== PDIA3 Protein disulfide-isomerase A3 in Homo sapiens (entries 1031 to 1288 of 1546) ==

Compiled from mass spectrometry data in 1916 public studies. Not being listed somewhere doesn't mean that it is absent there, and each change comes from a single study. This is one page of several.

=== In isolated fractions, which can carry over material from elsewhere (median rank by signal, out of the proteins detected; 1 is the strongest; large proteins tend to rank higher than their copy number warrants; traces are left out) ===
A549 cells, early endosomes (Homo sapiens with Influenza A virus) — rank 64 of 7400 (1 study)
SK-N-BE(2)-C cells, plasma membrane — rank 53 of 4900 (1 study)
1411H cells, culture medium — rank 24 of 990 (1 study)
K562 cells, NP-40-soluble fraction — rank 57 of 5400 (1 study)
THP-1 macrophages, lipid droplets — rank 32 of 1600 (1 study)
fibroblasts, nucleus (Homo sapiens with Murine respirovirus) — rank 66 of 6600 (1 study)
RKO cells, culture medium — rank 39 of 2200 (1 study)
fibroblasts, nucleus — rank 68 of 6600 (1 study)
dermal fibroblasts, microfibrils — rank 14 of 270 (1 study)
HBEC3-KT cells, culture medium — rank 19 of 460 (1 study)
16HBE14o- cells, microvesicles — rank 55 of 3800 (1 study)
U2OS cells, mitochondria — rank 41 of 2100 (1 study)
gastric mucus, mucus — rank 28 of 970 (1 study)
N/TERT keratinocytes, cell surface — rank 48 of 2800 (1 study)
induced pluripotent stem cells, mitochondria-enriched membranes — rank 52 of 3300 (1 study)
COLO 205 cells, culture medium — rank 43 of 2200 (1 study)
HCT116 cells, cytoplasm — rank 50 of 3000 (2 studies, 42 to 58)
HaCaT cells, culture medium — rank 31 of 1100 (3 studies, 21 to 75)
BxPC-3 cells, culture medium — rank 47 of 2600 (1 study)
HEK293T cells, lysosomes — rank 49 of 2700 (1 study)
KG-1a cells, SMA-resistant membranes — rank 49 of 2700 (1 study)
DiFi cells, supermeres — rank 32 of 1100 (2 studies, 22 to 42)
stomach, ultrafiltrate below 10 kDa — rank 40 of 1700 (1 study)
brain microvascular endothelial cells, culture medium — rank 40 of 1700 (1 study)
kidney organoids, extracellular matrix — rank 58 of 3500 (1 study)
PC-3 cells, extracellular vesicles — rank 59 of 3600 (1 study)
BJ fibroblasts, protein aggregates — rank 38 of 1500 (1 study)
3D bone model, culture medium — rank 47 of 2300 (1 study)
pancreatic cancer cell lines, cell surface — rank 59 of 3600 (1 study)
prostate cancer cells, culture medium — rank 60 of 3600 (2 studies, 34 to 85)
L363 cells, cell surface — rank 54 of 3000 (1 study)
HPDE cells, culture medium — rank 44 of 2000 (1 study)
Ewing sarcoma xenograft tumors, plasma membrane (Homo sapiens with Mus musculus) — rank 43 of 1800 (1 study)
spinal microtissues, culture medium — rank 29 of 830 (1 study)
kidney tubulointerstitium, cellular fraction — rank 45 of 2000 (1 study)
HT-29 cells, culture medium — rank 47 of 2200 (1 study)
endothelial cell-pericyte junctions, cell-cell junctions — rank 26 of 630 (1 study)
HNSCC cell lines, culture medium — rank 57 of 3000 (1 study)
MM.1S cells, cell surface — rank 57 of 2900 (1 study)
Caco-2 cells, membranes — rank 55 of 2600 (1 study)
HepG2 cells, mitochondria — rank 44 of 1700 (1 study)
HL-60 cells, SMA-resistant membranes — rank 40 of 1400 (1 study)
breast, extracellular matrix — rank 25 of 540 (1 study)
SK-N-AS cells, plasma membrane — rank 72 of 4400 (1 study)
iPSC-derived astrocytes, extracellular vesicles (Homo sapiens with JC polyomavirus) — rank 67 of 3600 (1 study)
brain microvascular endothelial cells, extracellular vesicles — rank 52 of 2200 (2 studies, 29 to 76)
BEAS-2B cells, cytoplasm — rank 70 of 3800 (1 study)
U937 cells, culture medium — rank 52 of 2100 (1 study)
skin, amyloid fibril extract — rank 49 of 1900 (1 study)
HCT116 cells, culture medium — rank 56 of 2400 (2 studies, 41 to 71)
HCC4018 cells, culture medium — rank 44 of 1500 (1 study)
SW1573 cells, culture medium — rank 36 of 970 (1 study)
HAP1 cells, mitochondria — rank 61 of 2700 (1 study)
Huh7 cells, culture medium — rank 44 of 1400 (1 study)
pancreatic stellate cells, culture medium — rank 54 of 2100 (1 study)
myotubes, culture medium — rank 59 of 2500 (1 study)
trophectoderm stem cells, nanovesicles — rank 54 of 2100 (1 study)
MIA PaCa-2 cells, soluble fraction — rank 53 of 2000 (1 study)
LoVo cells, extracellular vesicles — rank 54 of 2000 (1 study)
LN-229 cells, culture medium — rank 17 of 200 (1 study)
stomach, ultrafiltrate fraction (<10 kDa) — rank 25 of 410 (1 study)
A431 cells, culture medium — rank 42 of 1100 (1 study)
cancer-associated myofibroblasts, culture medium — rank 40 of 1000 (1 study)
LAPC-4 cells, extracellular vesicles — rank 96 of 5600 (1 study)
virions (Human betaherpesvirus 5 with Homo sapiens) — rank 62 of 2300 (2 studies, 49 to 74)
PLB-985 cells, extracellular vesicles — rank 50 of 1500 (1 study)
fetal cortex cerebroids, cellular CHAPS-soluble fraction — rank 68 of 2700 (1 study)
HEK293 cells, nucleoplasm — rank 80 of 3700 (2 studies, 77 to 82)
HEK293T cells, mitochondria — rank 69 of 2800 (3 studies, 37 to 470)
A549 cells, late endosomes (Homo sapiens with Influenza A virus) — rank 110 of 7200 (1 study)
substantia nigra pars compacta, neuromelanin granules — rank 46 of 1200 (1 study)
iPSC-derived cortical neurons, insoluble fraction — rank 77 of 3200 (1 study)
IMR-90 cells, soluble fraction — rank 110 of 7100 (1 study)
PLB-985 cells, extracellular vesicles (Homo sapiens with Aspergillus fumigatus) — rank 53 of 1500 (1 study)
breast cancer cell lines, culture medium — rank 52 of 1500 (1 study)
HUVEC, culture medium — rank 76 of 3100 (1 study)
circulating angiogenic cells, culture medium — rank 46 of 1100 (1 study)
HT-29 cells, extracellular vesicles — rank 67 of 2300 (1 study)
glioblastoma cells, culture medium — rank 67 of 2300 (2 studies, 46 to 88)
HEK293 cells, nucleus — rank 50 of 1200 (1 study)
OE21 cells, culture medium — rank 50 of 1200 (1 study)
DOK cells, migrasomes — rank 69 of 2300 (1 study)
cancer-associated fibroblasts, culture medium — rank 70 of 2300 (2 studies, 33 to 110)
SEM cells, cell surface — rank 72 of 2400 (1 study)
liver, low-speed pellet — rank 89 of 3600 (1 study)
C-33 A cells, cytoplasm — rank 71 of 2300 (1 study)
MCF-7 cells, extracellular vesicles — rank 66 of 2000 (3 studies, 64 to 240)
amniotic epithelial cells, culture medium — rank 45 of 890 (1 study)
aortic valve, extracellular vesicles — rank 46 of 900 (1 study)
K562 cells, lysosomes — rank 94 of 3700 (1 study)
SU-DHL-5 cells, chromatin — rank 90 of 3400 (1 study)
H1650 cells, culture medium — rank 42 of 730 (1 study)
H1299 cells, extracellular vesicles — rank 40 of 640 (1 study)
adipocytes, culture medium — rank 63 of 1600 (1 study)
EBV B lymphoblastoid cells, cell surface — rank 83 of 2700 (1 study)
vascular smooth muscle cells, extracellular vesicles — rank 76 of 2300 (2 studies, 48 to 100)
amniotic mesenchymal stem cells, culture medium — rank 50 of 970 (1 study)
salivary pellicle, pellicle — rank 34 of 450 (1 study)
Huh7 cells, cytoplasm — rank 120 of 5700 (1 study)
MHCC97L cells, extracellular vesicles — rank 62 of 1500 (1 study)
HIPEC cells, extracellular vesicles — rank 78 of 2200 (1 study)
HCT116 cells, membranes — rank 92 of 3100 (2 studies, 30 to 150)
platelets, secretome — rank 72 of 1900 (1 study)
NCI-H2081 cells, culture medium — rank 63 of 1400 (1 study)
MCF10A cells, extracellular vesicles — rank 46 of 740 (2 studies, 3 to 88)
hTERT-RPE1 cells, culture medium — rank 39 of 540 (1 study)
mesenchymal stromal cells, extracellular vesicles — rank 79 of 2200 (1 study)
plasma cells, cell surface — rank 100 of 3500 (1 study)
bone marrow mesenchymal stromal cells, culture medium — rank 57 of 1100 (2 studies, 55 to 59)
THP-1 macrophages, culture medium — rank 61 of 1200 (3 studies, 11 to 160)
IMR-90 cells, lysosomes — rank 65 of 1300 (1 study)
ARH-77 cells, cell surface — rank 90 of 2500 (1 study)
primary NK cells, extracellular vesicles — rank 75 of 1700 (1 study)
aorta, heparin cation exchange peak — rank 78 of 1900 (1 study)
MCF-12F cells, mitochondria — rank 83 of 2100 (1 study)
T-47D cells, extracellular vesicles — rank 48 of 690 (1 study)
RS4;11 cells, cell surface — rank 94 of 2600 (1 study)
16HBE14o- cells, microvesicles (Homo sapiens with Mycobacteroides abscessus) — rank 120 of 4500 (1 study)
MCF7 cells, membrane and organelle fraction — rank 81 of 1800 (1 study)
retina, RIPA buffer extract — rank 130 of 4600 (1 study)
cerebral cortex, microvessels — rank 150 of 6100 (1 study)
MCF7 cells, nucleus — rank 63 of 980 (1 study)
CD14+ monocytes, cell surface — rank 45 of 500 (1 study)
SUM159PT cells, lipid droplets — rank 51 of 620 (1 study)
CD138+ myeloma plasma cells, cell surface — rank 47 of 510 (1 study)
virions (Zaire ebolavirus with Homo sapiens) — rank 120 of 3300 (1 study)
bronchial epithelial cells, mucus — rank 130 of 4000 (1 study)
iPSC-derived astrocytes, extracellular vesicles — rank 130 of 3600 (1 study)
LS1034 cells, culture medium — rank 160 of 5700 (1 study)
HIPEC cells, extracellular vesicles (Homo sapiens with Human betaherpesvirus 5) — rank 100 of 2300 (1 study)
hemodialysis filter membrane eluate, eluate — rank 68 of 1000 (1 study)
spinal cord, synaptoneurosomes — rank 160 of 5500 (1 study)
lung, extracellular vesicles — rank 91 of 1800 (1 study)
SW480 cells, culture medium — rank 130 of 3700 (2 studies, 93 to 160)
dermis, salt-extractable matrix — rank 54 of 640 (1 study)
BEL-1 cells, cell surface — rank 100 of 2300 (1 study)
PNT2 cells, membranes — rank 120 of 3000 (1 study)
dental pulp stem cells, culture medium — rank 100 of 2300 (1 study)
keratinocytes, culture medium — rank 81 of 1400 (2 studies, 40 to 120)
K562 cells, SMA-resistant membranes — rank 58 of 710 (1 study)
endometrial stromal cells, culture medium — rank 54 of 620 (1 study)
trophectoderm stem cells, extracellular vesicles — rank 100 of 2300 (1 study)
pancreatic cancer cell lines, culture medium — rank 120 of 2900 (2 studies, 54 to 180)
mesenchymal stem cells, culture medium — rank 68 of 950 (1 study)
MEG-01 cells, secretome — rank 110 of 2300 (1 study)
HPDE H6c7 cells, culture medium — rank 50 of 510 (1 study)
LNCaP cells, extracellular vesicles — rank 140 of 3800 (1 study)
retina, lysis buffer extract — rank 150 of 4400 (1 study)
stem cells from human exfoliated deciduous teeth, culture medium — rank 100 of 2100 (1 study)
cerebral cortex, synaptoneurosomes — rank 160 of 5400 (1 study)
PANC-1 cells, culture medium — rank 90 of 1600 (3 studies, 49 to 140)
ARPE-19 cells, late endosomes — rank 110 of 2400 (1 study)
HCA2 fibroblasts, cytosol — rank 40 of 300 (1 study)
bronchial epithelial cells, apical secretome — rank 52 of 500 (1 study)
bone marrow mesenchymal stem cells, culture medium — rank 64 of 760 (2 studies, 19 to 110)
BxPC-3 cells, extracellular vesicles — rank 140 of 3600 (2 studies, 63 to 220)
adipose-derived mesenchymal stromal cells, culture medium — rank 70 of 870 (4 studies, 30 to 100)
AMO-1 cells, cell surface — rank 120 of 2600 (3 studies, 120 to 140)
BxPC-3 cells, extracellular vesicles (Homo sapiens with Rattus norvegicus) — rank 75 of 960 (1 study)
MIA PaCa-2 cells, culture medium — rank 120 of 2500 (3 studies, 57 to 210)
liver, RIPA-soluble fraction — rank 120 of 2200 (1 study)
iPSC-derived astrocytes, culture medium — rank 140 of 3100 (1 study)
platelets, extracellular vesicles — rank 71 of 810 (1 study)
bone marrow, extracellular vesicles — rank 77 of 950 (1 study)
BEAS-2B cells, nucleus — rank 150 of 3600 (1 study)
endothelial cells, soluble fraction — rank 58 of 530 (1 study)
lung, soluble fraction — rank 120 of 2300 (1 study)
SK-BR-3 cells, membranes — rank 130 of 2500 (1 study)
dermal fibroblasts, culture medium — rank 59 of 540 (3 studies, 38 to 71)
myoblasts, membranes — rank 140 of 3000 (1 study)
A549 cells, culture medium — rank 140 of 2900 (2 studies, 130 to 150)
adipose-derived stem cells, culture medium — rank 69 of 700 (1 study)
blood vessel organoids, secretome — rank 59 of 510 (1 study)
H3255 cells, culture medium — rank 76 of 840 (1 study)
nasal epithelial cells, mucus — rank 170 of 4000 (1 study)
MDA-MB-231 cells, culture medium — rank 140 of 2700 (3 studies, 110 to 180)
HEK293T cells, culture medium — rank 100 of 1600 (1 study)
T47D cells, mitochondria — rank 120 of 2100 (1 study)
MDS-L cells, nucleus — rank 130 of 2400 (1 study)
endometrial tumor, extracellular vesicles — rank 81 of 900 (1 study)
LN-308 cells, culture medium — rank 88 of 1100 (1 study)
amniotic fluid, depleted of abundant proteins (Homo sapiens with Human cytomegalovirus) — rank 84 of 960 (1 study)
HEK293F cells, cytoplasm — rank 210 of 5700 (1 study)
H1703 cells, culture medium — rank 91 of 1100 (1 study)
adipocytes, extracellular vesicles — rank 84 of 920 (1 study)
REH cells, cell surface — rank 130 of 2300 (1 study)
carotid atherosclerotic plaque, extracellular vesicles — rank 87 of 980 (2 studies, 80 to 94)
CD4+ T cells, cell surface — rank 57 of 420 (1 study)
IMR-90 cells, culture medium — rank 46 of 270 (1 study)
fibroblasts, culture medium — rank 63 of 510 (2 studies, 44 to 82)
iPSC-derived cardiac fibroblast matrix, decellularized extracellular matrix — rank 210 of 5700 (1 study)
pancreatic cancer cell lines, nucleus — rank 150 of 2800 (1 study)
K562 cells, lysosomal insoluble fraction — rank 170 of 3600 (1 study)
KU812 cells, RNA-binding proteome — rank 110 of 1400 (1 study)
HF-TERT fibroblasts, cell surface (Homo sapiens with human cytomegalovirus) — rank 120 of 1700 (1 study)
colorectal cancer organoids, culture medium — rank 170 of 3700 (1 study)
U2OS cells, nucleus — rank 160 of 3100 (1 study)
HepG2 cells, culture medium — rank 98 of 1100 (1 study)
skin, cellular extract — rank 120 of 1500 (1 study)
MHCCLM3 cells, extracellular vesicles — rank 120 of 1500 (1 study)
brain microvessels, microvessels — rank 120 of 1600 (1 study)
angular gyrus, sarkosyl-insoluble fraction — rank 260 of 7500 (1 study)
umbilical cord mesenchymal stem cells, extracellular vesicles — rank 34 of 120 (1 study)
NCI-H358 tumoroids, extracellular matrix extract — rank 150 of 2500 (1 study)
HS-5 cells, culture medium — rank 130 of 1900 (1 study)
MDA-MB-231 cells, cell surface — rank 65 of 450 (1 study)
pancreatic cells, culture medium — rank 59 of 370 (1 study)
omentum, extracellular matrix — rank 84 of 730 (1 study)
HEK293 cells, culture medium — rank 140 of 1900 (2 studies, 32 to 240)
Caco-2 cells, extracellular vesicles — rank 130 of 1700 (1 study)
MDA-MB-231 cells, extracellular vesicles — rank 130 of 1800 (5 studies, 28 to 420)
16HBE14o- cells, extracellular vesicles — rank 92 of 830 (1 study)
HCC4011 cells, culture medium — rank 94 of 850 (1 study)
neuroblastoma tumoroids, culture medium — rank 110 of 1200 (1 study)
SH-SY5Y cells, mitochondria — rank 180 of 3000 (1 study)
vascular smooth muscle cells, extracellular matrix — rank 72 of 480 (1 study)
MRC-5 cells, membranes — rank 140 of 1800 (2 studies, 51 to 230)
HUVEC, extracellular matrix deposit — rank 140 of 1700 (1 study)
KOPN-8 cells, cell surface — rank 160 of 2100 (1 study)
aortic valve, core matrisome extract — rank 92 of 740 (1 study)
lung adenocarcinoma cell lines, membranes — rank 160 of 2200 (1 study)
Jurkat cells, extracellular vesicles — rank 230 of 4600 (1 study)
H1975 cells, culture medium — rank 100 of 920 (2 studies, 64 to 150)
rhabdomyosarcoma cells, membranes — rank 230 of 4500 (1 study)
WI-26 fibroblasts, culture medium — rank 160 of 2000 (1 study)
SUIT-2 cells, culture medium — rank 150 of 1900 (1 study)
iPSC-derived motor neurons, synaptosomes — rank 210 of 3300 (1 study)
articular cartilage explants, culture medium — rank 77 of 460 (1 study)
MDA-MB-468 cells, culture medium — rank 180 of 2400 (1 study)
HEK293 cells, cytosol — rank 170 of 2200 (2 studies, 100 to 240)
THP-1 cells, culture medium — rank 160 of 2000 (1 study)
MCF-7 cells, culture medium — rank 88 of 580 (1 study)
frontal cortex, sarkosyl-insoluble fraction — rank 98 of 720 (1 study)
lung fibroblasts, extracellular matrix — rank 110 of 850 (1 study)
aorta, whole extract — rank 130 of 1200 (1 study)
AsPC-1 cells, culture medium — rank 140 of 1300 (1 study)
H69AR cells, membranes — rank 110 of 830 (1 study)
iPSC-derived cardiomyocytes, culture medium — rank 150 of 1500 (1 study)
naive pluripotent stem cells, chromatin — rank 280 of 5600 (1 study)
COLO 205 cells, extracellular vesicles — rank 170 of 2100 (1 study)
adipose-derived mesenchymal stem cells, culture medium — rank 62 of 270 (1 study)
liver, mitochondria — rank 87 of 520 (1 study)
fetal cortex cerebroids, soluble ECM fraction — rank 200 of 2800 (1 study)
leukocyte- and platelet-rich fibrin, culture medium — rank 120 of 900 (1 study)
H2228 cells, culture medium — rank 140 of 1300 (1 study)
SW480 cells, extracellular vesicles — rank 180 of 2000 (1 study)
MIA PaCa-2 cells, membranes — rank 190 of 2300 (1 study)
HCT116 cells, extracellular vesicles — rank 170 of 1800 (1 study)
breast cancer bone metastatic cells, Dact1 condensates — rank 130 of 1100 (1 study)
MOLM-14 cells, extracellular vesicles — rank 220 of 2800 (1 study)
HCT116 cells, nucleus — rank 230 of 3100 (4 studies, 32 to 460)
substantia nigra, neuromelanin granules — rank 180 of 1800 (1 study)
white matter, extracellular vesicles — rank 250 of 3500 (1 study)
NALM-6 cells, SMA-resistant membranes — rank 100 of 580 (1 study)
HD-MB03 cells, nucleus — rank 200 of 2200 (1 study)
BLaER1 cells, chromatin — rank 310 of 4800 (1 study)
H522 cells, culture medium — rank 160 of 1300 (1 study)
Capan-2 cells, culture medium — rank 110 of 560 (1 study)